Protein composition of FACS-sorted mouse rod photoreceptors (1 to 352 of 1058)

Rod photoreceptors were isolated from adult mouse retinas by trituration and fluorescence-activated cell sorting. Rods are the dim-light photoreceptors and make up about 97% of mouse photoreceptors. The sorting process strips most outer segments, so the material consists mainly of cell bodies with their nuclei.

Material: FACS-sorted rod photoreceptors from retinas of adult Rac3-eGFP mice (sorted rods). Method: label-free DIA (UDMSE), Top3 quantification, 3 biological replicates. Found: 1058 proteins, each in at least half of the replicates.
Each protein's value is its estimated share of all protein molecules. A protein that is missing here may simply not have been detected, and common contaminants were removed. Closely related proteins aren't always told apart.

Eno1 (Alpha-enolase): 14000 ppm; H3-5 (Histone H3.3C): 10000 ppm; Aldoa (Fructose-bisphosphate aldolase A): 8600 ppm; Gnb1 (Guanine nucleotide-binding protein G(I)/G(S)/G(T) subunit beta-1): 8600 ppm; Gapdh (Glyceraldehyde-3-phosphate dehydrogenase): 8300 ppm; Sag (S-arrestin): 8100 ppm; Mdh1 (Malate dehydrogenase, cytoplasmic): 8100 ppm; Pgk1 (Phosphoglycerate kinase 1): 7800 ppm; H1-2 (Histone H1.2): 7600 ppm; Gnat1 (Guanine nucleotide-binding protein G(t) subunit alpha-1): 7500 ppm; H2bc7 (Histone H2B type 1-F/J/L): 7300 ppm; Pkm (Pyruvate kinase PKM): 7200 ppm; Pgam1 (Phosphoglycerate mutase 1): 7000 ppm.
Hnrnpk (Heterogeneous nuclear ribonucleoprotein K): 6800 ppm; Hspa8 (Heat shock cognate 71 kDa protein): 6800 ppm; Tpi1 (Triosephosphate isomerase): 6800 ppm; Lmnb1 (Lamin-B1): 6700 ppm; Ldha (L-lactate dehydrogenase A chain): 6400 ppm; Hmgn1 (Non-histone chromosomal protein HMG-14): 6200 ppm; Ckb (Creatine kinase B-type): 6000 ppm; Hnrnpa3 (Heterogeneous nuclear ribonucleoprotein A3): 6000 ppm; Anp32a (Acidic leucine-rich nuclear phosphoprotein 32 family member A): 5900 ppm; Gpi (Glucose-6-phosphate isomerase): 5900 ppm; Tuba4a (Tubulin alpha-4A chain): 5800 ppm; Hsp90aa1 (Heat shock protein HSP 90-alpha): 5600 ppm; Ywhaz (14-3-3 protein zeta/delta): 5500 ppm.
Vamp2 (Vesicle-associated membrane protein 2): 5500 ppm; Rcvrn (Recoverin): 5300 ppm; Hnrnpa2b1 (Heterogeneous nuclear ribonucleoproteins A2/B1): 5200 ppm; Tkt (Transketolase): 5200 ppm; Atp1a3 (Sodium/potassium-transporting ATPase subunit alpha-3): 5100 ppm; Hnrnpu (Heterogeneous nuclear ribonucleoprotein U): 5100 ppm; Ywhae (14-3-3 protein epsilon): 5100 ppm; Rho (Rhodopsin): 5100 ppm; Actb (Actin, cytoplasmic 1): 5000 ppm; Hmgb2 (High mobility group protein B2): 4900 ppm; Got1 (Aspartate aminotransferase, cytoplasmic): 4900 ppm; Anp32e (Acidic leucine-rich nuclear phosphoprotein 32 family member E): 4900 ppm; Gstp1 (Glutathione S-transferase P 1): 4700 ppm.
Tuba1a (Tubulin alpha-1A chain): 4700 ppm; Hnrnpab (Heterogeneous nuclear ribonucleoprotein A/B): 4600 ppm; Tubb5 (Tubulin beta-5 chain): 4600 ppm; Ca2 (Carbonic anhydrase 2): 4500 ppm; Ncl (Nucleolin): 4400 ppm; Pdc (Phosducin): 4300 ppm; Fam169a (Soluble lamin-associated protein of 75 kDa): 4300 ppm; H4c1 (Histone H4): 4200 ppm; Atp5f1b (ATP synthase F(1) complex catalytic subunit beta, mitochondrial): 4200 ppm; Hnrnpa1 (Heterogeneous nuclear ribonucleoprotein A1): 4200 ppm; Taldo1 (Transaldolase): 4100 ppm; Epb41l2 (Band 4.1-like protein 2): 4100 ppm; Ahcy (Adenosylhomocysteinase): 4000 ppm.
Syt1 (Synaptotagmin-1): 3900 ppm; Tuba1b (Tubulin alpha-1B chain): 3800 ppm; H2ac12 (Histone H2A type 1-H): 3700 ppm; Atp5f1a (ATP synthase F(1) complex subunit alpha, mitochondrial): 3700 ppm; Hmgb1 (High mobility group protein B1): 3700 ppm; Hnrnpd (Heterogeneous nuclear ribonucleoprotein D0): 3700 ppm; Dsp (Desmoplakin): 3600 ppm; Tubb4b (Tubulin beta-4B chain): 3600 ppm; Hnrnpl (Heterogeneous nuclear ribonucleoprotein L): 3600 ppm; Mdh2 (Malate dehydrogenase, mitochondrial): 3600 ppm; Stxbp1 (Syntaxin-binding protein 1): 3500 ppm; Hspa1a (Heat shock 70 kDa protein 1A): 3400 ppm; Jup (Junction plakoglobin): 3400 ppm.
Ran (GTP-binding nuclear protein Ran): 3400 ppm; Got2 (Aspartate aminotransferase, mitochondrial): 3300 ppm; Ddx39b (Spliceosome RNA helicase Ddx39b): 3200 ppm; Eef1a1 (Elongation factor 1-alpha 1): 3200 ppm; Canx (Calnexin): 3100 ppm; Ddx5 (Probable ATP-dependent RNA helicase DDX5): 3100 ppm; Tuba1c (Tubulin alpha-1C chain): 3000 ppm; Ppia (Peptidyl-prolyl cis-trans isomerase A): 3000 ppm; Acta1 (Actin, alpha skeletal muscle): 3000 ppm; Set (Protein SET): 3000 ppm; Syp (Synaptophysin): 3000 ppm; Hba (Hemoglobin subunit alpha): 3000 ppm; Stx3 (Syntaxin-3): 3000 ppm.
Dpysl3 (Dihydropyrimidinase-related protein 3): 3000 ppm; Hnrnph1 (Heterogeneous nuclear ribonucleoprotein H): 2900 ppm; Pcbp2 (Poly(rC)-binding protein 2): 2900 ppm; Vcp (Transitional endoplasmic reticulum ATPase): 2600 ppm; Rs1 (Retinoschisin): 2600 ppm; Agpat3 (1-acyl-sn-glycerol-3-phosphate acyltransferase gamma): 2600 ppm; H2ac21 (Histone H2A type 2-B): 2600 ppm; Tardbp (TAR DNA-binding protein 43): 2500 ppm; Atp1b2 (Sodium/potassium-transporting ATPase subunit beta-2): 2500 ppm; Nono (Non-POU domain-containing octamer-binding protein): 2500 ppm; Prdx1 (Peroxiredoxin-1): 2500 ppm; Impdh1 (Inosine-5'-monophosphate dehydrogenase 1): 2500 ppm; Prdx2 (Peroxiredoxin-2): 2500 ppm.
Hnrnpa0 (Heterogeneous nuclear ribonucleoprotein A0): 2500 ppm; Ywhaq (14-3-3 protein theta): 2500 ppm; Sfpq (Splicing factor, proline- and glutamine-rich): 2500 ppm; Srsf1 (Serine/arginine-rich splicing factor 1): 2500 ppm; Srsf3 (Serine/arginine-rich splicing factor 3): 2500 ppm; Uba1 (Ubiquitin-like modifier-activating enzyme 1): 2400 ppm; Uba52 (Ubiquitin-ribosomal protein eL40 fusion protein): 2400 ppm; Arl3 (ADP-ribosylation factor-like protein 3): 2400 ppm; Fus (RNA-binding protein FUS): 2300 ppm; Sv2b (Synaptic vesicle glycoprotein 2B): 2300 ppm; Glo1 (Lactoylglutathione lyase): 2300 ppm; Sub1 (Activated RNA polymerase II transcriptional coactivator p15): 2300 ppm; Syne2 (Nesprin-2): 2300 ppm.
Hmga1 (High mobility group protein HMG-I/HMG-Y): 2300 ppm; Hspa1b (Heat shock 70 kDa protein 1B): 2300 ppm; Pcbp1 (Poly(rC)-binding protein 1): 2200 ppm; Rdh12 (Retinol dehydrogenase 12): 2200 ppm; Alb (Albumin): 2200 ppm; Npm1 (Nucleophosmin): 2200 ppm; Ppa1 (Inorganic pyrophosphatase): 2200 ppm; Cltc (Clathrin heavy chain 1): 2200 ppm; Hnrnpf (Heterogeneous nuclear ribonucleoprotein F): 2200 ppm; Macroh2a1 (Core histone macro-H2A.1): 2100 ppm; Apex1 (DNA repair nuclease/redox regulator APEX1): 2100 ppm; Glul (Glutamine synthetase): 2100 ppm; Cavin2 (Caveolae-associated protein 2): 2100 ppm.
H1-0 (Histone H1.0): 2100 ppm; Atp6v1a (V-type proton ATPase catalytic subunit A): 2100 ppm; Hnrnpm (Heterogeneous nuclear ribonucleoprotein M): 2100 ppm; Aldoc (Fructose-bisphosphate aldolase C): 2100 ppm; Matr3 (Matrin-3): 2000 ppm; Atp6v1b2 (V-type proton ATPase subunit B, brain isoform): 2000 ppm; Myef2 (Myelin expression factor 2): 2000 ppm; Khsrp (Far upstream element-binding protein 2): 2000 ppm; Hprt1 (Hypoxanthine-guanine phosphoribosyltransferase): 2000 ppm; Cplx4 (Complexin-4): 2000 ppm; Arf1 (ADP-ribosylation factor 1): 1900 ppm; Pfkl (ATP-dependent 6-phosphofructokinase, liver type): 1900 ppm; Tra2b (Transformer-2 protein homolog beta): 1900 ppm.
Dek (Protein DEK): 1900 ppm; Rab3a (Ras-related protein Rab-3A): 1900 ppm; Krt19 (Keratin, type I cytoskeletal 19): 1800 ppm; Ldhb (L-lactate dehydrogenase B chain): 1800 ppm; Srsf7 (Serine/arginine-rich splicing factor 7): 1800 ppm; Hnrnpc (Heterogeneous nuclear ribonucleoproteins C1/C2): 1800 ppm; Elavl1 (ELAV-like protein 1): 1800 ppm; Slc25a5 (ADP/ATP translocase 2): 1800 ppm; Slc16a1 (Monocarboxylate transporter 1): 1800 ppm; Rpl18 (Large ribosomal subunit protein eL18): 1800 ppm; Eno2 (Gamma-enolase): 1700 ppm; Actbl2 (Beta-actin-like protein 2): 1700 ppm; H2bc21 (Histone H2B type 2-E): 1700 ppm.
Slc25a3 (Solute carrier family 25 member 3): 1700 ppm; H1-1 (Histone H1.1): 1700 ppm; Vdac1 (Non-selective voltage-gated ion channel VDAC1): 1700 ppm; Park7 (Parkinson disease protein 7 homolog): 1700 ppm; Srsf2 (Serine/arginine-rich splicing factor 2): 1600 ppm; Pebp1 (Phosphatidylethanolamine-binding protein 1): 1600 ppm; Eif4a3 (Eukaryotic initiation factor 4A-III): 1600 ppm; Asap2 (Arf-GAP with SH3 domain, ANK repeat and PH domain-containing protein 2): 1600 ppm; H2az1 (Histone H2A.Z): 1600 ppm; Ywhab (14-3-3 protein beta/alpha): 1600 ppm; Cct5 (T-complex protein 1 subunit epsilon): 1600 ppm; Guk1 (Guanylate kinase): 1600 ppm; Cct2 (T-complex protein 1 subunit beta): 1500 ppm.
Nsf (Vesicle-fusing ATPase): 1500 ppm; Atp2b1 (Plasma membrane calcium-transporting ATPase 1): 1500 ppm; Cirbp (Cold-inducible RNA-binding protein): 1500 ppm; Ckmt1 (Creatine kinase U-type, mitochondrial): 1500 ppm; Mecp2 (Methyl-CpG-binding protein 2): 1500 ppm; Dnajc5 (DnaJ homolog subfamily C member 5): 1500 ppm; Cadm2 (Cell adhesion molecule 2): 1500 ppm; Hdgfl3 (Hepatoma-derived growth factor-related protein 3): 1500 ppm; Bsg (Basigin): 1500 ppm; H1-4 (Histone H1.4): 1500 ppm; Cds2 (Phosphatidate cytidylyltransferase 2): 1500 ppm; Arf5 (ADP-ribosylation factor 5): 1500 ppm; Rbmx (RNA-binding motif protein, X chromosome): 1400 ppm.
Prpf19 (Pre-mRNA-processing factor 19): 1400 ppm; Ctbp2 (C-terminal-binding protein 2): 1400 ppm; Magoh (Protein mago nashi homolog): 1400 ppm; Calr (Calreticulin): 1400 ppm; Scamp5 (Secretory carrier-associated membrane protein 5): 1400 ppm; Syngr1 (Synaptogyrin-1): 1400 ppm; Slc25a4 (ADP/ATP translocase 1): 1400 ppm; Stip1 (Stress-induced-phosphoprotein 1): 1400 ppm; Psip1 (PC4 and SFRS1-interacting protein): 1400 ppm; Cfap65 (Cilia- and flagella-associated protein 65): 1400 ppm; Snrpd3 (Small nuclear ribonucleoprotein Sm D3): 1300 ppm; Sec22b (Vesicle-trafficking protein SEC22b): 1300 ppm; Ddx17 (Probable ATP-dependent RNA helicase DDX17): 1300 ppm.
Atp6v1e1 (V-type proton ATPase subunit E 1): 1300 ppm; Aco2 (Aconitate hydratase, mitochondrial): 1300 ppm; Cct6a (T-complex protein 1 subunit zeta): 1300 ppm; Anxa2 (Annexin A2): 1300 ppm; Dazap1 (DAZ-associated protein 1): 1300 ppm; Ncoa5 (Nuclear receptor coactivator 5): 1300 ppm; Atp5po (ATP synthase peripheral stalk subunit OSCP, mitochondrial): 1300 ppm; Api5 (Apoptosis inhibitor 5): 1300 ppm; Cbx3 (Chromobox protein homolog 3): 1300 ppm; Tuba8 (Tubulin alpha-8 chain): 1300 ppm; Dhx9 (ATP-dependent RNA helicase A): 1300 ppm; Alyref (THO complex subunit 4): 1200 ppm; Ilf2 (Interleukin enhancer-binding factor 2): 1200 ppm.
Cfl1 (Cofilin-1): 1200 ppm; Slc2a1 (Solute carrier family 2, facilitated glucose transporter member 1): 1200 ppm; Ppp2r1a (Serine/threonine-protein phosphatase 2A 65 kDa regulatory subunit A alpha isoform): 1200 ppm; Hspa4l (Heat shock 70 kDa protein 4L): 1200 ppm; Fkbp4 (Peptidyl-prolyl cis-trans isomerase FKBP4): 1200 ppm; Dpysl2 (Dihydropyrimidinase-related protein 2): 1200 ppm; Unc119 (Protein unc-119 homolog A): 1200 ppm; Rbmxl1 (RNA binding motif protein, X-linked-like-1): 1200 ppm; Hnrnpdl (Heterogeneous nuclear ribonucleoprotein D-like): 1200 ppm; Snrpe (Small nuclear ribonucleoprotein E): 1200 ppm; Tubal3 (Tubulin alpha chain-like 3): 1200 ppm; H2ax (Histone H2AX): 1100 ppm; Atp12a (Potassium-transporting ATPase alpha chain 2): 1100 ppm.
Ssb (Lupus La protein homolog): 1100 ppm; Gngt1 (Guanine nucleotide-binding protein G(T) subunit gamma-T1): 1100 ppm; Cct7 (T-complex protein 1 subunit eta): 1100 ppm; Hdgf (Hepatoma-derived growth factor): 1100 ppm; Prph2 (Peripherin-2): 1100 ppm; Krr1 (KRR1 small subunit processome component homolog): 1100 ppm; Csnk2a1 (Casein kinase II subunit alpha): 1100 ppm; Anp32b (Acidic leucine-rich nuclear phosphoprotein 32 family member B): 1100 ppm; Tcea2 (Transcription elongation factor A protein 2): 1100 ppm; Eno3 (Beta-enolase): 1100 ppm; Dcps (m7GpppX diphosphatase): 1100 ppm; Rcc1 (Regulator of chromosome condensation): 1100 ppm; Atp6v0d1 (V-type proton ATPase subunit d 1): 1100 ppm.
Gpx4 (Phospholipid hydroperoxide glutathione peroxidase GPX4): 1100 ppm; Blmh (Bleomycin hydrolase): 1100 ppm; Slc17a7 (Vesicular glutamate transporter 1): 1100 ppm; Lmnb2 (Lamin-B2): 1100 ppm; Me1 (NADP-dependent malic enzyme): 1000 ppm; Hnrnpul2 (Heterogeneous nuclear ribonucleoprotein U-like protein 2): 1000 ppm; Rab1a (Ras-related protein Rab-1A): 1000 ppm; Hesx1 (Homeobox expressed in ES cells 1): 1000 ppm; Ptbp2 (Polypyrimidine tract-binding protein 2): 1000 ppm; Ewsr1 (RNA-binding protein EWS): 1000 ppm; Crx (Cone-rod homeobox protein): 1000 ppm; Hmgb3 (High mobility group protein B3): 1000 ppm; Impa1 (Inositol monophosphatase 1): 1000 ppm.
Cox4i1 (Cytochrome c oxidase subunit 4 isoform 1, mitochondrial): 1000 ppm; Hsp90b1 (Endoplasmin): 980 ppm; Hacd3 (Very-long-chain (3R)-3-hydroxyacyl-CoA dehydratase 3): 980 ppm; Mif (Macrophage migration inhibitory factor): 980 ppm; Prpf8 (Pre-mRNA-processing-splicing factor 8): 980 ppm; Nudt21 (Cleavage and polyadenylation specificity factor subunit 5): 970 ppm; Epb41 (Protein 4.1): 970 ppm; Hspa5 (Endoplasmic reticulum chaperone BiP): 970 ppm; Mgarp (Protein MGARP): 970 ppm; Syncrip (Heterogeneous nuclear ribonucleoprotein Q): 970 ppm; Msi2 (RNA-binding protein Musashi homolog 2): 970 ppm; Gdi1 (Rab GDP dissociation inhibitor alpha): 970 ppm; Atp6v0a1 (V-type proton ATPase 116 kDa subunit a 1): 960 ppm.
Rtcb (RNA-splicing ligase RtcB homolog): 960 ppm; Tcea1 (Transcription elongation factor A protein 1): 960 ppm; Ube2n (Ubiquitin-conjugating enzyme E2 N): 950 ppm; Pgd (6-phosphogluconate dehydrogenase, decarboxylating): 950 ppm; U2af2 (Splicing factor U2AF 65 kDa subunit): 950 ppm; Khdrbs1 (KH domain-containing, RNA-binding, signal transduction-associated protein 1): 950 ppm; Tmpo (Lamina-associated polypeptide 2, isoforms beta/delta/epsilon/gamma): 950 ppm; Trim28 (Transcription intermediary factor 1-beta): 930 ppm; Pcbp3 (Poly(rC)-binding protein 3): 930 ppm; Vwa8 (von Willebrand factor A domain-containing protein 8): 930 ppm; Cul5 (Cullin-5): 930 ppm; Cct8 (T-complex protein 1 subunit theta): 920 ppm; Snrpb (Small nuclear ribonucleoprotein-associated protein B): 920 ppm.
Sarnp (SAP domain-containing ribonucleoprotein): 920 ppm; Dstn (Destrin): 920 ppm; Pdia3 (Protein disulfide-isomerase A3): 920 ppm; Psmd11 (26S proteasome non-ATPase regulatory subunit 11): 910 ppm; Ddx1 (ATP-dependent RNA helicase DDX1): 910 ppm; Mtco2 (Cytochrome c oxidase subunit 2): 910 ppm; C2cd2l (Phospholipid transfer protein C2CD2L): 900 ppm; Dnajc9 (DnaJ homolog subfamily C member 9): 900 ppm; Ryr3 (Ryanodine receptor 3): 890 ppm; Ube2v1 (Ubiquitin-conjugating enzyme E2 variant 1): 890 ppm; Tsn (Translin): 880 ppm; Atp6v1h (V-type proton ATPase subunit H): 880 ppm; Idh1 (Isocitrate dehydrogenase [NADP] cytoplasmic): 880 ppm.
Srsf5 (Serine/arginine-rich splicing factor 5): 880 ppm; Rtn4 (Reticulon-4): 880 ppm; Pkp1 (Plakophilin-1): 870 ppm; Prkar2a (cAMP-dependent protein kinase type II-alpha regulatory subunit): 870 ppm; Srsf4 (Serine/arginine-rich splicing factor 4): 870 ppm; Acly (ATP-citrate synthase): 870 ppm; Hp1bp3 (Heterochromatin protein 1-binding protein 3): 870 ppm; Sf3b3 (Splicing factor 3B subunit 3): 870 ppm; Rtn3 (Reticulon-3): 860 ppm; Raly (RNA-binding protein Raly): 860 ppm; Nap1l1 (Nucleosome assembly protein 1-like 1): 860 ppm; Snu13 (NHP2-like protein 1): 860 ppm; Psmb1 (Proteasome subunit beta type-1): 850 ppm.
Psma6 (Proteasome subunit alpha type-6): 850 ppm; Pfkp (ATP-dependent 6-phosphofructokinase, platelet type): 840 ppm; Esd (S-formylglutathione hydrolase): 840 ppm; Atp2b4 (Plasma membrane calcium-transporting ATPase 4): 840 ppm; Ctsd (Cathepsin D): 830 ppm; Pura (Transcriptional activator protein Pur-alpha): 830 ppm; Hspd1 (60 kDa heat shock protein, mitochondrial): 830 ppm; Trap1 (Heat shock protein 75 kDa, mitochondrial): 830 ppm; Hnrnpul1 (Heterogeneous nuclear ribonucleoprotein U-like protein 1): 830 ppm; Pspc1 (Paraspeckle component 1): 810 ppm; Adh5 (Alcohol dehydrogenase class-3): 810 ppm; Cs (Citrate synthase, mitochondrial): 810 ppm; Lyar (Cell growth-regulating nucleolar protein): 810 ppm.
Tcp1 (T-complex protein 1 subunit alpha): 810 ppm; Psma7 (Proteasome subunit alpha type-7): 810 ppm; Arf2 (ADP-ribosylation factor 2): 800 ppm; Myg1 (MYG1 exonuclease): 800 ppm; Hspa4 (Heat shock 70 kDa protein 4): 800 ppm; Dhx15 (ATP-dependent RNA helicase DHX15): 790 ppm; Ptges3 (Prostaglandin E synthase 3): 790 ppm; Ganab (Neutral alpha-glucosidase AB): 780 ppm; Rprd1b (Regulation of nuclear pre-mRNA domain-containing protein 1B): 780 ppm; Ahcyl1 (S-adenosylhomocysteine hydrolase-like protein 1): 780 ppm; Bub3 (Mitotic checkpoint protein BUB3): 780 ppm; Rpsa (Small ribosomal subunit protein uS2): 770 ppm; Hdac2 (Histone deacetylase 2): 770 ppm.
Lta4h (Leukotriene A-4 hydrolase): 770 ppm; Cand1 (Cullin-associated NEDD8-dissociated protein 1): 770 ppm; Psmb3 (Proteasome subunit beta type-3): 770 ppm; Cds1 (Phosphatidate cytidylyltransferase 1): 770 ppm; Txnrd1 (Thioredoxin reductase 1, cytoplasmic): 770 ppm; Idh3a (Isocitrate dehydrogenase [NAD] subunit alpha, mitochondrial): 770 ppm; Map1b (Microtubule-associated protein 1B): 760 ppm; Snrnp200 (U5 small nuclear ribonucleoprotein 200 kDa helicase): 760 ppm; Rtn1 (Reticulon-1): 760 ppm; Cox7a2 (Cytochrome c oxidase subunit 7A2, mitochondrial): 760 ppm; Spsb1 (SPRY domain-containing SOCS box protein 1): 760 ppm; Eif2s1 (Eukaryotic translation initiation factor 2 subunit 1): 750 ppm; Top2b (DNA topoisomerase 2-beta): 750 ppm.
Msi1 (RNA-binding protein Musashi homolog 1): 750 ppm; Sptan1 (Spectrin alpha chain, non-erythrocytic 1): 750 ppm; Pfn1 (Profilin-1): 750 ppm; Rbm8a (RNA-binding protein 8A): 750 ppm; Tmx1 (Thioredoxin-related transmembrane protein 1): 740 ppm; Psma4 (Proteasome subunit alpha type-4): 730 ppm; Acsl6 (Long-chain-fatty-acid--CoA ligase 6): 730 ppm; Calm1 (Calmodulin-1): 730 ppm; Atp6v0c (V-type proton ATPase 16 kDa proteolipid subunit c): 730 ppm; Ddah2 (Putative hydrolase DDAH2): 730 ppm; Sumo2 (Small ubiquitin-related modifier 2): 730 ppm; Luc7l2 (Putative RNA-binding protein Luc7-like 2): 730 ppm; Safb2 (Scaffold attachment factor B2): 720 ppm.
Naca (Nascent polypeptide-associated complex subunit alpha, muscle-specific form): 720 ppm; Purb (Transcriptional regulator protein Pur-beta): 720 ppm; RTRAF (RNA transcription, translation and transport factor protein): 720 ppm; Cct3 (T-complex protein 1 subunit gamma): 710 ppm; Tma7 (Translation machinery-associated protein 7): 710 ppm; Sptbn1 (Spectrin beta chain, non-erythrocytic 1): 700 ppm; Sf3a3 (Splicing factor 3A subunit 3): 700 ppm; Psmb5 (Proteasome subunit beta type-5): 700 ppm; Asrgl1 (Isoaspartyl peptidase/L-asparaginase): 700 ppm; Gsdma (Gasdermin-A): 700 ppm; Rbm39 (RNA-binding protein 39): 700 ppm; Snrpd2 (Small nuclear ribonucleoprotein Sm D2): 700 ppm; Eftud2 (116 kDa U5 small nuclear ribonucleoprotein component): 690 ppm.
Psma3 (Proteasome subunit alpha type-3): 690 ppm.

Rod phototransduction proteins are abundant, among them rod transducin alpha and beta subunits (Gnat1, Gnb1), S-arrestin, rhodopsin, recoverin and phosducin. Nuclear proteins such as histones, HMG-14, hnRNPs and lamin-B1 are also prominent. That fits the compact, heterochromatin-rich nuclei that make up much of a rod cell body.